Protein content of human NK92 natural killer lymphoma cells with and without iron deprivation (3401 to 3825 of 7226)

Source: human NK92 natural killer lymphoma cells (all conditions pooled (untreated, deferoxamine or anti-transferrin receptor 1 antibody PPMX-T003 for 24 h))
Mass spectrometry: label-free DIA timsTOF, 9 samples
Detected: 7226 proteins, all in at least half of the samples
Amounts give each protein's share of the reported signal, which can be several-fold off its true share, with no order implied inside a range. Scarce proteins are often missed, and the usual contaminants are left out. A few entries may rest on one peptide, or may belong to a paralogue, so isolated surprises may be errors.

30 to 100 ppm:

| Gene name | Name |
| --- | --- |
| ABCB10 | ATP-binding cassette sub-family B member 10, mitochondrial |
| ABCB7 | Iron-sulfur clusters transporter ABCB7, mitochondrial |
| ACBD4 | Acyl-CoA binding domain containing 4 isoform 1 |
| ACBD6 | Acyl-CoA-binding domain-containing protein 6 |
| ACTR8 | Actin-related protein 8 |
| ACYP1 | Acylphosphatase-1 |
| ADA | Adenosine deaminase |
| AGPAT1 | 1-acyl-sn-glycerol-3-phosphate acyltransferase alpha |
| AHCYL1 | S-adenosylhomocysteine hydrolase-like protein 1 |
| ALG12 | Dol-P-Man:Man(7)GlcNAc(2)-PP-Dol alpha-1,6-mannosyltransferase |
| ANKS1A | Ankyrin repeat and SAM domain-containing protein 1A |
| APOE | Apolipoprotein E |
| ARAF | Serine/threonine-protein kinase A-Raf |
| ARAP2 | Arf-GAP with Rho-GAP domain, ANK repeat and PH domain-containing protein 2 |
| ARF1 | ADP-ribosylation factor 1 |
| ARHGAP27 | Rho GTPase-activating protein 27 |
| ARHGEF18 | Rho guanine nucleotide exchange factor 18 |
| ARHGEF6 | Rho guanine nucleotide exchange factor 6 |
| ASL | Argininosuccinate lyase |
| ATE1 | Arginyl-tRNA--protein transferase 1 |
| ATG16L1 | Autophagy-related protein 16-1 |
| ATP6V0D1 | V-type proton ATPase subunit d 1 |
| AURKA | Aurora kinase A |
| B2R8I2 | Histidine-rich glycoprotein |
| B3KRJ9 | cDNA FLJ34439 fis, clone HLUNG2001146, highly similar to Splicing factor, arginine/serine-rich 12 |
| B4DDZ4 | Annexin |
| B4DLY2 | cDNA FLJ56600, highly similar to Large proline-rich protein BAT2 |
| B4DPP8 | cDNA FLJ53075, highly similar to Kininogen-1 |
| B4DVA8 | cDNA FLJ53459, highly similar to Cadherin-17 |
| B7Z532 | 60 kDa heat shock protein, mitochondrial |
| B7Z881 | cDNA FLJ52376, highly similar to Ras GTPase-activating-like protein IQGAP2 |
| BABAM1 | BRISC and BRCA1-A complex member 1 |
| BAG4 | BAG family molecular chaperone regulator 4 |
| BAP1 | Ubiquitin carboxyl-terminal hydrolase BAP1 |
| BCKDHB | 2-oxoisovalerate dehydrogenase subunit beta, mitochondrial |
| BIRC5 | Baculoviral IAP repeat-containing protein 5 |
| BLM | RecQ-like DNA helicase BLM |
| BLOC1S5 | Biogenesis of lysosome-related organelles complex 1 subunit 5 |
| BROX | BRO1 domain-containing protein BROX |
| BTBD1 | BTB/POZ domain-containing protein 1 |
| C18orf21 | UPF0711 protein C18orf21 |
| C1orf50 | Uncharacterized protein C1orf50 |
| C3orf38 | Uncharacterized protein C3orf38 |
| C3UMV2 | EWSR1/NFATC2 fusion protein |
| C4BPA | C4b-binding protein alpha chain |
| CACTIN | Splicing factor Cactin |
| CARD8 | Caspase recruitment domain-containing protein 8 |
| CARNMT1 | Carnosine N-methyltransferase |
| CASP4 | Caspase-4 |
| CCDC12 | Coiled-coil domain-containing protein 12 |
| CCDC127 | Coiled-coil domain-containing protein 127 |
| CCNDBP1 | Cyclin-D1-binding protein 1 |
| CD151 | CD151 antigen |
| CD160 | CD160 antigen |
| CDC20 | Cell division cycle protein 20 homolog |
| CDC23 | Cell division cycle protein 23 homolog |
| CEACAM1 | Cell adhesion molecule CEACAM1 |
| CENPF | Centromere protein F |
| CENPI | Centromere protein I |
| CEP41 | Centrosomal protein of 41 kDa |
| CEP85 | Centrosomal protein of 85 kDa |
| CFDP1 | Craniofacial development protein 1 |
| CHD8 | Chromodomain-helicase-DNA-binding protein 8 |
| CHSY1 | Chondroitin sulfate synthase 1 |
| CHUK | Inhibitor of nuclear factor kappa-B kinase subunit alpha |
| CIR1 | Corepressor interacting with RBPJ 1 |
| CLASP2 | Cytoplasmic linker associated protein 2 |
| CNNM3 | Metal transporter CNNM3 |
| CNOT11 | CCR4-NOT transcription complex subunit 11 |
| CNOT6 | CCR4-NOT transcription complex subunit 6 |
| COMMD3-BMI1 | Polycomb complex protein BMI-1 |
| COMMD9 | COMM domain-containing protein 9 |
| COQ9 | Ubiquinone biosynthesis protein COQ9, mitochondrial |
| COX20 | Cytochrome c oxidase assembly protein COX20, mitochondrial |
| CP | Ceruloplasmin |
| CRBN | Protein cereblon |
| CRCP | DNA-directed RNA polymerase III subunit RPC9 |
| CRIP1 | Cysteine-rich protein 1 |
| CRY2 | Cryptochrome-2 |
| CSNK1G1 | Casein kinase I isoform gamma-1 |
| CTCF | Transcriptional repressor CTCF |
| CTSS | Cathepsin S |
| CUEDC2 | CUE domain-containing protein 2 |
| CWC25 | Pre-mRNA-splicing factor CWC25 homolog |
| CYBC1 | Cytochrome b-245 chaperone 1 |
| DAXX | Death domain-associated protein 6 |
| DBR1 | Lariat debranching enzyme |
| DBT | Lipoamide acyltransferase component of branched-chain alpha-keto acid dehydrogenase complex, mitochondrial |
| DCAF7 | DDB1- and CUL4-associated factor 7 |
| DCP2 | m7GpppN-mRNA hydrolase |
| DDX31 | ATP-dependent DNA helicase DDX31 |
| DDX51 | ATP-dependent RNA helicase DDX51 |
| DENND2D | DENN domain-containing protein 2D |
| DENND4B | DENN domain-containing protein 4B |
| DERA | Deoxyribose-phosphate aldolase |
| DICER1 | Endoribonuclease Dicer |
| DIS3L2 | DIS3-like exonuclease 2 |
| DKFZp547A1913 | Uncharacterized protein DKFZp547A1913 |
| DNAAF2 | Protein kintoun |
| DNAJB12 | DnaJ homolog subfamily B member 12 |
| DOCK11 | Dedicator of cytokinesis protein 11 |
| DPH2 | 2-(3-amino-3-carboxypropyl)histidine synthase subunit 2 |
| DPY19L1 | Dpy-19 like C-mannosyltransferase 1 |
| DSCC1 | Sister chromatid cohesion protein DCC1 |
| DUS2 | tRNA-dihydrouridine(20) synthase [NAD(P)+]-like |
| DYNLT3 | Dynein light chain Tctex-type 3 |
| ECT2 | Protein ECT2 |
| ELP4 | Elongator complex protein 4 |
| EMC7 | Endoplasmic reticulum membrane protein complex subunit 7 |
| EP300 | Histone acetyltransferase p300 |
| ERCC2 | General transcription and DNA repair factor IIH helicase subunit XPD |
| ERCC3 | General transcription and DNA repair factor IIH helicase/translocase subunit XPB |
| ERGIC3 | Endoplasmic reticulum-Golgi intermediate compartment protein 3 |
| ERICH1 | Glutamate-rich protein 1 |
| ESF1 | ESF1 homolog |
| F11R | Junctional adhesion molecule A |
| FAM91A1 | Protein FAM91A1 |
| FASTKD1 | FAST kinase domain-containing protein 1, mitochondrial |
| FBXO7 | F-box only protein 7 |
| FBXO9 | F-box only protein 9 |
| FPGT | Fucose-1-phosphate guanylyltransferase |
| GALNT7 | N-acetylgalactosaminyltransferase 7 |
| GBA1 | Lysosomal acid glucosylceramidase |
| GCLC | Glutamate--cysteine ligase catalytic subunit |
| GGA1 | ADP-ribosylation factor-binding protein GGA1 |
| GGA2 | ADP-ribosylation factor-binding protein GGA2 |
| GHDC | GH3 domain-containing protein |
| GIT2 | ARF GTPase-activating protein GIT2 |
| GNB1L | Guanine nucleotide-binding protein subunit beta-like protein 1 |
| GPAM | Glycerol-3-phosphate acyltransferase 1, mitochondrial |
| GRK3 | G protein-coupled receptor kinase 3 |
| GTPBP8 | GTP-binding protein 8 |
| HAUS3 | HAUS augmin-like complex subunit 3 |
| HAUS5 | HAUS augmin-like complex subunit 5 |
| HAUS6 | HAUS augmin-like complex subunit 6 |
| HDAC3 | Histone deacetylase 3 |
| HIRA | Protein HIRA |
| HLA-E | HLA class I histocompatibility antigen, alpha chain E |
| HMCES | Abasic site processing protein HMCES |
| HMMR | Hyaluronan mediated motility receptor |
| HPCAL1 | Hippocalcin-like protein 1 |
| HPF1 | Histone PARylation factor 1 |
| HSPA1L | Heat shock 70 kDa protein 1-like |
| HUS1 | Checkpoint protein HUS1 |
| IFRD2 | Interferon-related developmental regulator 2 |
| IFT27 | Intraflagellar transport protein 27 homolog |
| IKBIP | Inhibitor of nuclear factor kappa-B kinase-interacting protein |
| IKZF2 | Zinc finger protein Helios |
| IMPDH1 | Inosine-5'-monophosphate dehydrogenase 1 |
| INCENP | Inner centromere protein |
| INTS1 | Integrator complex subunit 1 |
| INTS6 | Integrator complex subunit 6 |
| IPO13 | Importin-13 |
| IPO8 | Importin-8 |
| ITPK1 | Inositol-tetrakisphosphate 1-kinase |
| IVD | Isovaleryl-CoA dehydrogenase, mitochondrial |
| IWS1 | Protein IWS1 homolog |
| JMJD7 | Bifunctional peptidase and (3S)-lysyl hydroxylase JMJD7 |
| JPT1 | Jupiter microtubule associated homolog 1 |
| KANSL2 | KAT8 regulatory NSL complex subunit 2 |
| KDM3A | Lysine-specific demethylase 3A |
| KDM4A | Lysine-specific demethylase 4A |
| KDSR | 3-ketodihydrosphingosine reductase |
| KIAA1033 | KIAA1033 protein |
| KIAA1143 | Uncharacterized protein KIAA1143 |
| KIF5B | Kinesin-1 heavy chain |
| KLRC1 | NKG2-A/NKG2-B type II integral membrane protein |
| KPNA6 | Importin subunit alpha-7 |
| KTN1 | Kinectin |
| LAGE3 | EKC/KEOPS complex subunit LAGE3 |
| LANCL1 | Glutathione S-transferase LANCL1 |
| LARP7 | La-related protein 7 |
| LCMT2 | tRNA wybutosine-synthesizing protein 4 |
| LEMD2 | LEM domain-containing protein 2 |
| LENG8 | Leukocyte receptor cluster member 8 |
| LGALS8 | Galectin |
| LIMD1 | LIM domain-containing protein 1 |
| LIMD2 | LIM domain-containing protein 2 |
| LRRC8A | Volume-regulated anion channel subunit LRRC8A |
| LSM7 | U6 snRNA-associated Sm-like protein LSm7 |
| LYPLA2 | Acyl-protein thioesterase 2 |
| LYRM7 | Complex III assembly factor LYRM7 |
| MAK16 | Protein MAK16 homolog |
| MAP1LC3B2/MAP1LC3B | Microtubule-associated protein 1 light chain 3 beta 2 |
| MAP2K4 | Dual specificity mitogen-activated protein kinase kinase 4 |
| MAP3K20 | Mitogen-activated protein kinase kinase kinase 20 |
| MAP3K4 | Mitogen-activated protein kinase kinase kinase 4 |
| MAPK9 | Mitogen-activated protein kinase 9 |
| MBD4 | Methyl-CpG-binding domain protein 4 |
| MCAT | Malonyl-CoA-acyl carrier protein transacylase, mitochondrial |
| MEAK7 | MTOR-associated protein MEAK7 |
| MECR | Enoyl-[acyl-carrier-protein] reductase, mitochondrial |
| MED11 | Mediator of RNA polymerase II transcription subunit 11 |
| MED8 | Mediator of RNA polymerase II transcription subunit 8 |
| METTL2B | tRNA N(3)-cytidine methyltransferase METTL2B |
| METTL5 | rRNA N(6)-adenosine-methyltransferase METTL5 |
| MGAT1 | Alpha-1,3-mannosyl-glycoprotein 2-beta-N-acetylglucosaminyltransferase |
| MIF4GD | MIF4G domain-containing protein |
| MLST8 | Target of rapamycin complex subunit LST8 |
| MPC1 | Mitochondrial pyruvate carrier 1 |
| MRPL17 | Large ribosomal subunit protein bL17m |
| MRPL27 | Large ribosomal subunit protein bL27m |
| MRPL45 | Large ribosomal subunit protein mL45 |
| MRPL9 | Large ribosomal subunit protein bL9m |
| MRPS10 | Small ribosomal subunit protein uS10m |
| MRPS14 | Small ribosomal subunit protein uS14m |
| MRPS15 | Small ribosomal subunit protein uS15m |
| MRPS18A | Large ribosomal subunit protein mL66 |
| MRPS22 | Small ribosomal subunit protein mS22 |
| MRPS25 | Small ribosomal subunit protein mS25 |
| MRRF | Ribosome-recycling factor, mitochondrial |
| MSI2 | RNA-binding protein Musashi homolog 2 |
| MSTO1 | Protein misato homolog 1 |
| MT-CO1 | Cytochrome c oxidase subunit 1 |
| MTHFS | 5-formyltetrahydrofolate cyclo-ligase |
| MTMR12 | Myotubularin-related protein 12 |
| MYCBP | c-Myc-binding protein |
| MYH14 | Myosin-14 |
| MYO18A | Unconventional myosin-XVIIIa |
| MYO5A | Unconventional myosin-Va |
| MYO9B | Unconventional myosin-IXb |
| NBN | Nibrin |
| NCOR1 | Nuclear receptor corepressor 1 |
| ND2 | NADH-ubiquinone oxidoreductase chain 2 |
| NDUFA7 | NADH dehydrogenase [ubiquinone] 1 alpha subcomplex subunit 7 |
| NDUFAF1 | Complex I intermediate-associated protein 30, mitochondrial |
| NDUFB4 | NADH dehydrogenase [ubiquinone] 1 beta subcomplex subunit 4 |
| NDUFC1 | NADH dehydrogenase [ubiquinone] 1 subunit C1, mitochondrial |
| NDUFS7 | NADH dehydrogenase [ubiquinone] iron-sulfur protein 7, mitochondrial |
| NELFA | Negative elongation factor A |
| NLRX1 | NLR family member X1 |
| NMI | N-myc-interactor |
| NMRAL1 | NmrA-like family domain-containing protein 1 |
| NOL7 | U3 small nucleolar RNA-associated protein NOL7 |
| NOL8 | Nucleolar protein 8 |
| NOPCHAP1 | NOP protein chaperone 1 |
| NOTCH2 | Neurogenic locus notch homolog protein 2 |
| NPM3 | Nucleoplasmin-3 |
| NPRL3 | GATOR1 complex protein NPRL3 |
| NSMCE1 | Non-structural maintenance of chromosomes element 1 homolog |
| NT5C | 5', 3'-nucleotidase, cytosolic |
| NT5C3A | Cytosolic 5'-nucleotidase 3A |
| NUDCD2 | NudC domain-containing protein 2 |
| NUDT19 | Acyl-coenzyme A diphosphatase NUDT19 |
| NXT1 | NTF2-related export protein 1 |
| OPA3 | Optic atrophy 3 protein |
| ORC1 | Origin recognition complex subunit 1 |
| OXR1 | Oxidation resistance protein 1 |
| PAK1IP1 | p21-activated protein kinase-interacting protein 1 |
| PANK4 | 4'-phosphopantetheine phosphatase |
| PAPD5 | Terminal nucleotidyltransferase 4B |
| PARP2 | Poly [ADP-ribose] polymerase 2 |
| PAXBP1 | PAX3- and PAX7-binding protein 1 |
| PAXX | Protein PAXX |
| PCCB | Propionyl-CoA carboxylase beta chain, mitochondrial |
| PDCD4 | Programmed cell death protein 4 |
| PDHX | Pyruvate dehydrogenase protein X component, mitochondrial |
| PDK3 | [Pyruvate dehydrogenase (acetyl-transferring)] kinase isozyme 3, mitochondrial |
| PET100 | Protein PET100 homolog, mitochondrial |
| PEX11B | Peroxisomal membrane protein 11B |
| PGLYRP2 | N-acetylmuramoyl-L-alanine amidase |
| PGP | Glycerol-3-phosphate phosphatase |
| PIK3C3 | Phosphatidylinositol 3-kinase catalytic subunit type 3 |
| PLD6 | Mitochondrial cardiolipin hydrolase |
| PMM2 | Phosphomannomutase 2 |
| PNKP | Bifunctional polynucleotide phosphatase/kinase |
| PNPLA4 | Patatin-like phospholipase domain-containing protein 4 |
| POLB | DNA polymerase beta |
| POLE4 | DNA polymerase epsilon subunit 4 |
| POLR1G | DNA-directed RNA polymerase I subunit RPA34 |
| POLR3B | DNA-directed RNA polymerase III subunit RPC2 |
| POLR3F | DNA-directed RNA polymerase III subunit RPC6 |
| PPHLN1 | Periphilin 1 |
| PPIE | Peptidyl-prolyl cis-trans isomerase E |
| PPIL2 | RING-type E3 ubiquitin-protein ligase PPIL2 |
| PPM1A | Protein phosphatase 1A |
| PPP1R11 | E3 ubiquitin-protein ligase PPP1R11 |
| PRADC1 | Protease-associated domain-containing protein 1 |
| PRCC | Proline-rich protein PRCC |
| PRELID1 | PRELI domain-containing protein 1, mitochondrial |
| PREPL | Prolyl endopeptidase-like |
| PRKAR1B | cAMP-dependent protein kinase type I-beta regulatory subunit |
| PRPF18 | Pre-mRNA-splicing factor 18 |
| PRR12 | Proline-rich protein 12 |
| PRR14 | Proline-rich protein 14 |
| PSMB6 | Proteasome subunit beta type-6 |
| PSME4 | Proteasome activator complex subunit 4 |
| PSTPIP1 | Proline-serine-threonine phosphatase-interacting protein 1 |
| PTGR3 | Prostaglandin reductase 3 |
| PTPN22 | Tyrosine-protein phosphatase non-receptor type 22 |
| PTPRA | Receptor-type tyrosine-protein phosphatase alpha |
| Q59GR8 | Tropomyosin alpha-1 chain |
| Q9UE59 | Beta-globin gene encoding amino acids 105 to 122 |
| RAB18 | Ras-related protein Rab-18 |
| RAB5B | Ras-related protein Rab-5B |
| RABGGTA | Geranylgeranyl transferase type-2 subunit alpha |
| RACGAP1 | Rac GTPase-activating protein 1 |
| RALGAPB | Ral GTPase-activating protein subunit beta |
| RAP2C | Ras-related protein Rap-2c |
| RASGEF1A | Ras-GEF domain-containing family member 1A |
| RBBP6 | E3 ubiquitin-protein ligase RBBP6 |
| RBL1 | Retinoblastoma-like protein 1 |
| RBM19 | Probable RNA-binding protein 19 |
| RBM5 | RNA-binding protein 5 |
| RBM6 | RNA-binding protein 6 |
| RCCD1 | RCC1 domain-containing protein 1 |
| REEP4 | Receptor expression-enhancing protein 4 |
| RFT1 | Man(5)GlcNAc(2)-PP-dolichol translocation protein RFT1 |
| RHOT2 | Mitochondrial Rho GTPase 2 |
| RING1 | E3 ubiquitin-protein ligase RING1 |
| RIOK3 | Serine/threonine-protein kinase RIO3 |
| RIOX2 | Ribosomal oxygenase 2 |
| RNASEH2A | Ribonuclease H2 subunit A |
| RNF13 | E3 ubiquitin-protein ligase RNF13 |
| RNF25 | E3 ubiquitin-protein ligase RNF25 |
| RNF40 | E3 ubiquitin-protein ligase BRE1B |
| RNFT1 | E3 ubiquitin-protein ligase RNFT1 |
| RNPS1 | RNA-binding protein with serine-rich domain 1 |
| RUSF1 | RUS family member 1 |
| RWDD1 | RWD domain-containing protein 1 |
| SACS | Sacsin |
| SCAF1 | Splicing factor, arginine/serine-rich 19 |
| SCART1 | Scavenger receptor cysteine-rich domain-containing protein SCART1 |
| SCD | Stearoyl-CoA desaturase |
| SCRN3 | Secernin-3 |
| SDF4 | 45 kDa calcium-binding protein |
| SEMA7A | Semaphorin-7A |
| SETD1A | Histone-lysine N-methyltransferase SETD1A |
| SETDB1 | Histone-lysine N-methyltransferase SETDB1 |
| SETX | Probable helicase senataxin |
| SFN | 14-3-3 protein sigma |
| SFXN4 | Sideroflexin-4 |
| SIGMAR1 | Sigma non-opioid intracellular receptor 1 |
| SIL1 | Nucleotide exchange factor SIL1 |
| SIRT2 | NAD-dependent protein deacetylase sirtuin-2 |
| SLA2 | Src-like-adapter 2 |
| SLC30A6 | Zinc transporter 6 |
| SLC35E1 | Solute carrier family 35 member E1 |
| SLC38A1 | Sodium-coupled neutral amino acid symporter 1 |
| SLC7A6 | Y+L amino acid transporter 2 |
| SMARCAD1 | SWI/SNF-related matrix-associated actin-dependent regulator of chromatin subfamily A containing DEAD/H box 1 |
| SMARCAL1 | SWI/SNF-related matrix-associated actin-dependent regulator of chromatin subfamily A-like protein 1 |
| SMARCD1 | SWI/SNF-related matrix-associated actin-dependent regulator of chromatin subfamily D member 1 |
| SMNDC1 | Survival of motor neuron-related-splicing factor 30 |
| SNRNP35 | U11/U12 small nuclear ribonucleoprotein 35 kDa protein |
| SNRPA | U1 small nuclear ribonucleoprotein A |
| SNX5 | Sorting nexin-5 |
| SP140 | Nuclear body protein SP140 |
| SRCAP | Helicase SRCAP |
| SRPRA | Signal recognition particle receptor subunit alpha |
| SRSF3 | Serine/arginine-rich splicing factor 3 |
| SSR3 | Translocon-associated protein subunit gamma |
| STAT2 | Signal transducer and activator of transcription 2 |
| STK11IP | Serine/threonine-protein kinase 11-interacting protein |
| STRN3 | Striatin-3 |
| STRN4 | Striatin-4 |
| STX6 | Syntaxin-6 |
| SUMO3 | Small ubiquitin-related modifier 3 |
| SYNJ2BP | Synaptojanin-2-binding protein |
| SYT11 | Synaptotagmin-11 |
| TAF12 | Transcription initiation factor TFIID subunit 12 |
| TAF5 | Transcription initiation factor TFIID subunit 5 |
| TAOK3 | Serine/threonine-protein kinase TAO3 |
| TARBP2 | RISC-loading complex subunit TARBP2 |
| TBC1D10B | TBC1 domain family member 10B |
| TBCC | Tubulin-specific chaperone C |
| TCIRG1 | V-type proton ATPase 116 kDa subunit a 3 |
| THAP12 | 52 kDa repressor of the inhibitor of the protein kinase |
| THOC7 | THO complex subunit 7 |
| THUMPD1 | THUMP domain-containing protein 1 |
| TIMM17B | Mitochondrial import inner membrane translocase subunit Tim17-B |
| TMEM201 | Transmembrane protein 201 |
| TMEM237 | Transmembrane protein 237 |
| TOR3A | Torsin-3A |
| TRAF5 | TNF receptor-associated factor 5 |
| TRAPPC13 | Trafficking protein particle complex subunit 13 |
| TRPC4AP | Short transient receptor potential channel 4-associated protein |
| TRPM7 | Transient receptor potential cation channel subfamily M member 7 |
| TSSC4 | U5 small nuclear ribonucleoprotein TSSC4 |
| TSTD1 | Thiosulfate:glutathione sulfurtransferase |
| TTC33 | Tetratricopeptide repeat protein 33 |
| TUBAL3 | Tubulin alpha chain-like 3 |
| TUSC2 | Tumor suppressor candidate 2 |
| TXNL4B | Thioredoxin-like protein 4B |
| UAP1L1 | UDP-N-acetylhexosamine pyrophosphorylase-like protein 1 |
| UBE2G1 | Ubiquitin-conjugating enzyme E2 G1 |
| UBE2Q1 | Ubiquitin-conjugating enzyme E2 Q1 |
| UBP1 | Upstream-binding protein 1 |
| UFSP2 | Ufm1-specific protease 2 |
| UIMC1 | BRCA1-A complex subunit RAP80 |
| UNC93B1 | Protein unc-93 homolog B1 |
| URGCP | Up-regulator of cell proliferation |
| URI1 | Unconventional prefoldin RPB5 interactor 1 |
| USP36 | Ubiquitin carboxyl-terminal hydrolase 36 |
| UXT | Protein UXT |
| VAMP2 | Vesicle-associated membrane protein 2 |
| VMA22 | Vacuolar ATPase assembly protein VMA22 |
| VPS11 | Vacuolar protein sorting-associated protein 11 homolog |
| VPS36 | Vacuolar protein-sorting-associated protein 36 |
| VPS8 | Vacuolar protein sorting-associated protein 8 homolog |
| VSIR | V-type immunoglobulin domain-containing suppressor of T-cell activation |
| WASHC5 | WASH complex subunit 5 |
| WDR11 | WD repeat-containing protein 11 |
| WDR5 | WD repeat-containing protein 5 |
| WDR55 | WD repeat-containing protein 55 |
| WDR76 | WD repeat-containing protein 76 |
| WIZ | WIZ zinc finger |
| WWOX | WW domain-containing oxidoreductase |
| XPR1 | Solute carrier family 53 member 1 |
| XRCC4 | DNA repair protein XRCC4 |
| YOD1 | Ubiquitin thioesterase OTU1 |
| YTHDF3 | YTH domain-containing family protein 3 |
| ZC3H11A | Zinc finger CCCH domain-containing protein 11A |
| ZC3HC1 | Zinc finger C3HC-type protein 1 |
| ZFC3H1 | Zinc finger C3H1 domain-containing protein |
| ZFP36 | mRNA decay activator protein ZFP36 |
| ZMYM2 | Zinc finger MYM-type protein 2 |
| ZNF106 | Zinc finger protein 106 |
| ZNF131 | Zinc finger protein 131 |
| ZNF318 | Zinc finger protein 318 |
| ZNF330 | Zinc finger protein 330 |
| ZNF428 | Zinc finger protein 428 |
| ZNF638 | Zinc finger protein 638 |
| ZNF865 | Zinc finger protein 865 |
| ZNHIT3 | Zinc finger HIT domain-containing protein 3 |